**Danio rerio cst14a.2 – Cystatin 14a, tandem duplicate 2 [A7MCL7]**

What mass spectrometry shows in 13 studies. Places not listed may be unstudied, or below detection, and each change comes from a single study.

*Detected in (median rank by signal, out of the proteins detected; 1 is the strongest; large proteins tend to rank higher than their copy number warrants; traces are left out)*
* PAC2 cells  rank 290 of 6400 (1 study)
* embryo  rank 340 of 3800 (1 study)
* eye  rank 300 of 2700 (1 study)
* gastrointestinal tract  rank 240 of 1700 (1 study)
* larval trunk  rank 450 of 5700 (1 study)
* ventricle  rank 460 of 5000 (1 study)
* atrium  rank 480 of 5300 (1 study)
* gut  rank 190 of 480 (1 study)
* endothelial cells  rank 550 of 2000 (1 study)
* sperm  rank 890 of 4700 (1 study)
* medulla oblongata  rank 320 of 580 (1 study)
* tectum and habenula  rank 390 of 720 (1 study)
* telencephalon  rank 400 of 700 (1 study)
* testis  rank 500 of 1100 (1 study)
* heart atrium  rank 480 of 830 (1 study)

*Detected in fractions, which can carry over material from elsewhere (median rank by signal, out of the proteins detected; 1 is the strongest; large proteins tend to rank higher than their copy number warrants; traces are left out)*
* lens, cortex  rank 210 of 1600 (1 study)
* lens, nucleus  rank 280 of 1500 (1 study)